## PDLIM2 – PDZ and LIM domain protein 2, Bos taurus [Q3T0C8]

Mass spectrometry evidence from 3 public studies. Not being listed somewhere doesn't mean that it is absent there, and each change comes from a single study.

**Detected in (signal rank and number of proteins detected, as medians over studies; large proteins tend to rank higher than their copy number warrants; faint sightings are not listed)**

• rumen epithelium [no. 840 of 3000 (1 study)]
• kidney [no. 1100 of 5200 (1 study)]

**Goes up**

• primary bovine myoblast lines derived from skeletal muscle and expanded in culture | conventional differentiation medium vs undifferentiated myoblasts in myoblast medium | 2.5× (n=2)